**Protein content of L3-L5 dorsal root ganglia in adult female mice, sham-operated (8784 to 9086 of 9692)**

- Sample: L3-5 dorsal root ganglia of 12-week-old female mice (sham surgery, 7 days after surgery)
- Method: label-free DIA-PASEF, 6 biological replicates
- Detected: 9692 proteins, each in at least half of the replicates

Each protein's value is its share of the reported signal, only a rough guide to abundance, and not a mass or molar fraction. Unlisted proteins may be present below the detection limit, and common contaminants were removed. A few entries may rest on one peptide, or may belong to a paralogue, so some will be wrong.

- Rbm4b [Q8VE92] [4.8 ppm]
- Fbxo31 [Q3TQF0] [4.8 ppm]
- Ica1l [Q3TY65] [4.8 ppm, found in 5 of 6]
- Cspp1 [B2RX88] [4.8 ppm, found in 5 of 6]
- Kctd15 [Q8K0E1] [4.8 ppm]
- Khdc4 [Q3TCX3] [4.7 ppm]
- Eva1c [P58659] [4.7 ppm]
- Spry2 [Q9QXV8] [4.7 ppm]
- Gria3 [Q9Z2W9] [4.7 ppm, found in 5 of 6]
- Nova2 [A0A1W2P872] [4.7 ppm]
- Prim1 [P20664] [4.7 ppm, found in 5 of 6]
- Gmcl1 [Q920G9] [4.7 ppm]
- Cbx7 [Q8VDS3] [4.7 ppm, found in 4 of 6]
- Bap1 [Q99PU7] [4.7 ppm]
- Abitram [Q80ZQ9] [4.7 ppm]
- Myom3 [A2ABU4] [4.7 ppm, found in 3 of 6]
- Samd10 [Q7TST3] [4.7 ppm]
- Ak6 [Q8VCP8] [4.7 ppm, found in 4 of 6]
- Gbgt1 [Q8VI38] [4.7 ppm, found in 5 of 6]
- Gas1 [Q01721] [4.7 ppm]
- Mzt2 [Q9CQ25] [4.7 ppm]
- Jak3 [Q62137] [4.7 ppm, found in 3 of 6]
- Cpxm2 [Q9D2L5] [4.7 ppm]
- Ubxn2a [Q99KJ0] [4.7 ppm]
- Rad54l2 [Q99NG0] [4.7 ppm]
- Eola1 [Q9D1F3] [4.7 ppm, found in 5 of 6]
- Arhgef37 [A1IGU4] [4.7 ppm]
- Lrch2 [Q3UMG5] [4.7 ppm]
- Mab21l4 [Q8CEZ4] [4.7 ppm, found in 3 of 6]
- Alox15 [P39654] [4.7 ppm, found in 5 of 6]
- Erg [P81270] [4.7 ppm]
- Ndor1 [A2AI05] [4.7 ppm, found in 5 of 6]
- Znf652 [Q5DU09] [4.7 ppm]
- Hpgds [Q9JHF7] [4.7 ppm]
- Mmp15 [O54732] [4.7 ppm, found in 5 of 6]
- Prox2 [Q8BII1] [4.7 ppm, found in 4 of 6]
- Ankrd9 [Q8BH83] [4.7 ppm, found in 5 of 6]
- Dna2/Upf1 [Q6ZQJ5] [4.7 ppm, found in 5 of 6]
- Ttpal [Q9D3D0] [4.7 ppm, found in 5 of 6]
- Orc5 [Q9WUV0] [4.7 ppm]
- Msh3 [P13705] [4.7 ppm]
- Ift52 [Q62559] [4.7 ppm, found in 5 of 6]
- Kics2 [Q6P1I3] [4.7 ppm]
- B4galt5 [Q9JMK0] [4.7 ppm]
- Armc9 [Q9D2I5] [4.7 ppm]
- Oma1 [Q9D8H7] [4.6 ppm, found in 5 of 6]
- Dpys [Q9EQF5] [4.6 ppm, found in 3 of 6]
- Cd1d1 [P11609] [4.6 ppm]
- Ggnbp2 [Q5SV77] [4.6 ppm]
- Lats2 [Q7TSJ6] [4.6 ppm, found in 5 of 6]
- Coa5 [Q99M07] [4.6 ppm]
- Kcnh2 [O35219] [4.6 ppm]
- Egfl7 [Q9QXT5] [4.6 ppm]
- Glyctk [Q8QZY2] [4.6 ppm, found in 5 of 6]
- Nova1 [Q9JKN6] [4.6 ppm]
- Dph3 [Q8K0W9] [4.6 ppm, found in 5 of 6]
- Uqcc4 [Q6RUT7] [4.6 ppm]
- Tmem72 [Q8C3K5] [4.6 ppm]
- Jmjd8 [Q3TA59] [4.6 ppm, found in 3 of 6]
- Slc45a3 [Q8K0H7] [4.6 ppm]
- Nfatc2ip [O09130] [4.6 ppm]
- Arl13b [Q640N2] [4.6 ppm]
- Cacnb2/Cacnb3/Cacnb4 [Q8CC27] [4.6 ppm, found in 5 of 6]
- Trpm1 [Q2TV84] [4.6 ppm, found in 4 of 6]
- Phactr3 [Q8BYK5] [4.6 ppm]
- Znf143 [O70230] [4.6 ppm, found in 5 of 6]
- Mthfd2l [D3YZG8] [4.6 ppm]
- Cnksr3 [Q8BMA3] [4.5 ppm]
- Emcn [Q9R0H2] [4.5 ppm]
- Senp2 [Q91ZX6] [4.5 ppm, found in 5 of 6]
- Yod1 [Q8CB27] [4.5 ppm, found in 5 of 6]
- Rnf149 [Q3U2C5] [4.5 ppm]
- Gxylt1 [Q3UHH8] [4.5 ppm, found in 5 of 6]
- Cript [O70333] [4.5 ppm, found in 3 of 6]
- Sox17 [Q61473] [4.5 ppm]
- Spata6 [Q3U6K5] [4.5 ppm, found in 5 of 6]
- Mcpt8 [P43430] [4.5 ppm, found in 3 of 6]
- Trit1 [Q80UN9] [4.5 ppm, found in 5 of 6]
- Rasgef1c [Q9D300] [4.5 ppm]
- Pde3a [Q9Z0X4] [4.5 ppm]
- Syn3 [Q8JZP2] [4.5 ppm]
- Flywch2 [Q9CQE9] [4.5 ppm]
- Usp3 [Q91W36] [4.5 ppm]
- Acvr1b [Q61271] [4.5 ppm]
- Mmp25 [Q3U435] [4.5 ppm]
- Shf [Q8CG80] [4.5 ppm, found in 5 of 6]
- Fam89a [Q14BJ1] [4.5 ppm, found in 5 of 6]
- B3galt1 [O54904] [4.5 ppm]
- Bicc1 [Q99MQ1] [4.5 ppm]
- Prdm10 [Q3UTQ7] [4.5 ppm]
- Epha3/Epha4/Epha5 [P29319] [4.5 ppm, found in 5 of 6]
- Il18 [P70380] [4.5 ppm, found in 5 of 6]
- Kifc1 [Q9QWT9] [4.5 ppm]
- Znrf3 [Q5SSZ7] [4.5 ppm, found in 3 of 6]
- Gimap3/Gimap5 [Q99MI6] [4.5 ppm]
- Gnb3 [Q61011] [4.5 ppm, found in 3 of 6]
- Hspb7 [P35385] [4.4 ppm, found in 4 of 6]
- Irs1 [P35569] [4.4 ppm]
- Adat2 [Q6P6J0] [4.4 ppm, found in 5 of 6]
- Gprc5c [Q8K3J9] [4.4 ppm, found in 5 of 6]
- Vmac [Q8BP01] [4.4 ppm, found in 4 of 6]
- Glb1l [Q8VC60] [4.4 ppm]
- Snx21 [Q3UR97] [4.4 ppm]
- Atg4a [Q8C9S8] [4.4 ppm, found in 5 of 6]
- Nfatc2 [Q60591] [4.4 ppm]
- Hexd [Q3U4H6] [4.4 ppm]
- Mical2 [Q8BML1] [4.4 ppm]
- Emsy [Q8BMB0] [4.4 ppm]
- Kbtbd4 [Q8R179] [4.4 ppm, found in 5 of 6]
- Tcf12 [Q61286] [4.4 ppm]
- Usp45 [Q8K387] [4.4 ppm, found in 5 of 6]
- rp9 [P97762] [4.4 ppm, found in 4 of 6]
- Rbm11 [Q80YT9] [4.4 ppm]
- Hspb2 [Q99PR8] [4.4 ppm, found in 4 of 6]
- Kiaa1549 [Q68FD9] [4.4 ppm, found in 5 of 6]
- Slc6a2 [O55192] [4.4 ppm, found in 5 of 6]
- Pou2f1 [P25425] [4.3 ppm]
- Pdrg1 [P59048] [4.3 ppm, found in 4 of 6]
- Lpin2 [Q99PI5] [4.3 ppm]
- Atad2 [Q8CDM1] [4.3 ppm, found in 5 of 6]
- Rubcn [Q80U62] [4.3 ppm, found in 5 of 6]
- Nsd1 [O88491] [4.3 ppm]
- Bud23 [Q9CY21] [4.3 ppm, found in 5 of 6]
- Rbpms [Q9WVB0] [4.3 ppm]
- Npm3 [Q9CPP0] [4.3 ppm, found in 5 of 6]
- Itgbl1 [Q8VDV0] [4.3 ppm, found in 4 of 6]
- Col4a4 [Q9QZR9] [4.3 ppm, found in 4 of 6]
- Kera [O35367] [4.3 ppm, found in 4 of 6]
- Marf1 [Q8BJ34] [4.3 ppm]
- Matcap2 [Q7TQE7] [4.3 ppm]
- Fgl1 [Q71KU9] [4.3 ppm, found in 4 of 6]
- Znf280c [Q6P3Y5] [4.3 ppm, found in 5 of 6]
- Phtf2 [Q8CB19] [4.3 ppm, found in 5 of 6]
- Rpap2 [Q8VC34] [4.3 ppm]
- Vstm4 [T1NXB5] [4.3 ppm]
- Pms2 [P54279] [4.3 ppm, found in 4 of 6]
- Nckap5l [Q6GQX2] [4.3 ppm]
- Nlrp4a [Q8BU40] [4.3 ppm, found in 3 of 6]
- Ncaph2 [Q8BSP2] [4.3 ppm, found in 3 of 6]
- Kctd13 [Q8BGV7] [4.3 ppm, found in 5 of 6]
- Gimap8 [Q75N62] [4.3 ppm, found in 5 of 6]
- Lin7b [O88951] [4.3 ppm, found in 4 of 6]
- Prr5 [Q812A5] [4.2 ppm]
- Tp53inp2 [Q8CFU8] [4.2 ppm, found in 5 of 6]
- Dus2 [Q9D7B1] [4.2 ppm]
- B3galt5 [Q9JI67] [4.2 ppm, found in 3 of 6]
- Bhmt [O35490] [4.2 ppm, found in 3 of 6]
- Zdhhc12 [Q8VC90] [4.2 ppm, found in 5 of 6]
- Cxcr4 [P70658] [4.2 ppm]
- Cbx6 [Q9DBY5] [4.2 ppm]
- Piezo1 [E2JF22] [4.2 ppm]
- Frs2 [Q8C180] [4.2 ppm]
- Cmc4 [Q61908] [4.2 ppm, found in 5 of 6]
- B4galt3 [Q91YY2] [4.2 ppm]
- Def8 [Q99J78] [4.2 ppm]
- Rab37 [Q9JKM7] [4.2 ppm, found in 4 of 6]
- Gmip [Q6PGG2] [4.2 ppm]
- Slc37a2 [Q9WU81] [4.2 ppm, found in 4 of 6]
- Capn10 [Q9ESK3] [4.2 ppm, found in 3 of 6]
- Pign [Q9R1S3] [4.2 ppm, found in 5 of 6]
- Lig1 [P37913] [4.2 ppm]
- Folr1 [P35846] [4.2 ppm]
- Fkbpl [O35450] [4.2 ppm]
- Rnf130 [Q8VEM1] [4.2 ppm]
- Med21 [Q9CQ39] [4.2 ppm]
- Phf11 [A6H5X4] [4.2 ppm]
- Znf511 [Q6P0X2] [4.2 ppm]
- Cacna1s [Q02789] [4.1 ppm, found in 4 of 6]
- Bmpr1b [P36898] [4.1 ppm]
- Bmper [Q8CJ69] [4.1 ppm]
- Rflna [Q7TS73] [4.1 ppm]
- Panx1 [Q9JIP4] [4.1 ppm]
- Muc4 [Q8JZM8] [4.1 ppm, found in 3 of 6]
- Slco1a6 [Q99J94] [4.1 ppm, found in 5 of 6]
- Auts2 [A0A087WPF7] [4.1 ppm]
- Ifnar2 [O35664] [4.1 ppm, found in 4 of 6]
- Ccdc8 [D3YZV8] [4.1 ppm]
- Setdb2 [Q8C267] [4.1 ppm]
- Sp2 [Q9D2H6] [4.1 ppm]
- Slc7a8 [Q9QXW9] [4.1 ppm, found in 5 of 6]
- Tprn [A2AI08] [4.1 ppm, found in 5 of 6]
- P2ry2 [P35383] [4.1 ppm]
- Actg1 [P63260] [4.1 ppm]
- Abtb1 [Q99LJ2] [4.1 ppm, found in 5 of 6]
- Adprm [Q99KS6] [4.1 ppm, found in 4 of 6]
- Cep20 [Q9CZS3] [4.1 ppm]
- Zfp62 [Q8C827] [4.1 ppm]
- Cdkl2 [Q9QUK0] [4.1 ppm]
- Trub2 [Q91WG3] [4 ppm, found in 5 of 6]
- Mlc1 [Q8VHK5] [4 ppm]
- Robo1 [O89026] [4 ppm, found in 5 of 6]
- Sox5/Sox6 [P35710] [4 ppm, found in 5 of 6]
- Tlk2 [O55047] [4 ppm, found in 5 of 6]
- Abi3 [Q8BYZ1] [4 ppm, found in 5 of 6]
- Cbarp [Q66L44] [4 ppm, found in 4 of 6]
- Asb13 [Q8VBX0] [4 ppm, found in 4 of 6]
- Ifrd1 [P19182] [4 ppm, found in 5 of 6]
- Pcdha10/Pcdha4/Pcdha7 [Q91Y20] [4 ppm]
- Gmeb2 [P58929] [4 ppm]
- Olfml2b [Q3V1G4] [4 ppm]
- Med29 [Q9DB91] [4 ppm]
- Znhit6 [Q3UFB2] [4 ppm, found in 5 of 6]
- Grm1 [P97772] [4 ppm, found in 5 of 6]
- Snrnp35 [Q9D384] [4 ppm]
- Pola1 [P33609] [4 ppm]
- Myoz2 [Q9JJW5] [4 ppm, found in 3 of 6]
- Clmp [Q8R373] [4 ppm, found in 5 of 6]
- Supt20h [Q7TT00] [4 ppm, found in 5 of 6]
- Habp2 [Q8K0D2] [4 ppm, found in 5 of 6]
- Kdm8 [Q9CXT6] [4 ppm]
- Itga11 [P61622] [4 ppm]
- Pxdc1 [Q8JZU6] [4 ppm, found in 4 of 6]
- Dnph1 [Q80VJ3] [4 ppm]
- Polr1e [Q8K202] [3.9 ppm]
- Spindoc [Q05AH6] [3.9 ppm]
- Tgfb3 [P17125] [3.9 ppm, found in 5 of 6]
- Wrn [O09053] [3.9 ppm, found in 3 of 6]
- Adat3 [Q6PAT0] [3.9 ppm, found in 5 of 6]
- TMEM229B [Q8BFQ2] [3.9 ppm]
- Arap3 [Q8R5G7] [3.9 ppm, found in 5 of 6]
- Cpm [Q80V42] [3.9 ppm, found in 5 of 6]
- Tmem117 [Q8BH18] [3.9 ppm]
- Grik2 [P39087] [3.9 ppm, found in 5 of 6]
- Slc8a1 [P70414] [3.9 ppm, found in 5 of 6]
- Sh2d3c [Q9QZS8] [3.9 ppm, found in 5 of 6]
- Pdss2 [Q33DR3] [3.9 ppm]
- Lrig1 [P70193] [3.9 ppm]
- Fam20c [Q5MJS3] [3.9 ppm]
- Nap1l3 [Q794H2] [3.9 ppm, found in 5 of 6]
- Sh3bp5 [Q9Z131] [3.9 ppm]
- Gprin1 [Q3UNH4] [3.9 ppm, found in 5 of 6]
- Atraid [Q6PGD0] [3.9 ppm]
- Ogfod2 [Q9CQ04] [3.9 ppm, found in 5 of 6]
- Foxp1 [P58462] [3.9 ppm]
- Rsrc1 [Q9DBU6] [3.9 ppm, found in 3 of 6]
- Pigh [Q5M9N4] [3.9 ppm, found in 5 of 6]
- Vasn [Q9CZT5] [3.9 ppm]
- Cacna1h [O88427] [3.9 ppm, found in 5 of 6]
- Haus1 [Q8BHX1] [3.9 ppm]
- Pou3f1/Pou3f2/Pou3f4 [P21952] [3.9 ppm, found in 5 of 6]
- Elf2 [Q9JHC9] [3.9 ppm]
- Pank1 [Q8K4K6] [3.9 ppm]
- Rnf19a [P50636] [3.9 ppm, found in 5 of 6]
- Dxo [O70348] [3.9 ppm, found in 5 of 6]
- Kctd1/Kctd21 [Q5M956] [3.8 ppm]
- Gpnmb [Q99P91] [3.8 ppm]
- Csf1 [P07141] [3.8 ppm, found in 5 of 6]
- Pnck [Q9QYK9] [3.8 ppm, found in 5 of 6]
- Lyrm9 [Q3UN90] [3.8 ppm, found in 5 of 6]
- Ankrd39 [Q9D2X0] [3.8 ppm, found in 4 of 6]
- Lingo1 [Q9D1T0] [3.8 ppm, found in 5 of 6]
- Cilk1 [Q9JKV2] [3.8 ppm, found in 5 of 6]
- Scg5 [P12961] [3.8 ppm]
- Fli1 [P26323] [3.8 ppm]
- Peli1 [Q8C669] [3.8 ppm, found in 5 of 6]
- Stx11 [Q9D3G5] [3.8 ppm]
- Ctnnbip1 [Q9JJN6] [3.8 ppm, found in 3 of 6]
- M1ap [Q9Z0E1] [3.8 ppm, found in 3 of 6]
- Sulf1 [Q8K007] [3.8 ppm, found in 5 of 6]
- Omp [Q64288] [3.8 ppm, found in 5 of 6]
- Tbc1d25 [A1A5B6] [3.8 ppm, found in 5 of 6]
- Npr1/Npr2 [P18293] [3.8 ppm, found in 5 of 6]
- Tshz3 [Q8CGV9] [3.7 ppm]
- Lpxn [Q99N69] [3.7 ppm, found in 5 of 6]
- Med28 [Q920D3] [3.7 ppm, found in 3 of 6]
- Slc22a6 [Q8VC69] [3.7 ppm, found in 3 of 6]
- Mbtps1 [Q9WTZ2] [3.7 ppm, found in 3 of 6]
- Mphosph6 [Q9D1Q1] [3.7 ppm, found in 4 of 6]
- Tgfa [P48030] [3.7 ppm, found in 5 of 6]
- R3hcc1l [Q8BJM3] [3.7 ppm]
- Fastk [Q9JIX9] [3.7 ppm, found in 4 of 6]
- Ccdc117 [Q6PB51] [3.7 ppm, found in 5 of 6]
- Nav3 [Q80TN7] [3.7 ppm, found in 4 of 6]
- Irf5 [P56477] [3.7 ppm, found in 5 of 6]
- Ocln [Q61146] [3.7 ppm, found in 3 of 6]
- Cnmd [Q9Z1F6] [3.7 ppm, found in 3 of 6]
- Elof1 [P60003] [3.7 ppm, found in 5 of 6]
- Nom1 [Q3UFM5] [3.7 ppm]
- Ddn [Q80TS7] [3.7 ppm]
- Uimc1 [Q5U5Q9] [3.7 ppm, found in 5 of 6]
- E2f3 [O35261] [3.7 ppm, found in 5 of 6]
- Jag1 [Q9QXX0] [3.7 ppm, found in 5 of 6]
- Mettl2 [Q8BMK1] [3.7 ppm]
- D2hgdh [Q8CIM3] [3.7 ppm]
- Rad51d [O55230] [3.7 ppm]
- Msl2 [Q69ZF8] [3.7 ppm, found in 4 of 6]
- Idnk [Q8R0J8] [3.7 ppm, found in 4 of 6]
- Nyap1 [Q6PFX7] [3.7 ppm, found in 4 of 6]
- Bmp1 [P98063] [3.7 ppm, found in 3 of 6]
- Cdyl2 [Q9D5D8] [3.7 ppm, found in 3 of 6]
- Tpbg [Q9Z0L0] [3.7 ppm, found in 3 of 6]
- Ttf1 [Q62187] [3.7 ppm, found in 4 of 6]
- Shc3 [Q61120] [3.6 ppm]
- Ing1 [Q9QXV3] [3.6 ppm]
- Map3k1 [P53349] [3.6 ppm]
- Pcmtd2 [Q8BHD8] [3.6 ppm, found in 4 of 6]
- Tec [P24604] [3.6 ppm]
- Cntrob [Q8CB62] [3.6 ppm, found in 4 of 6]
- Tasp1 [Q8R1G1] [3.6 ppm]
- Nphp4 [P59240] [3.6 ppm]
- Slc4a3 [P16283] [3.6 ppm]
- Bbs5 [Q9CZQ9] [3.6 ppm]
- Prss35 [Q8C0F9] [3.6 ppm]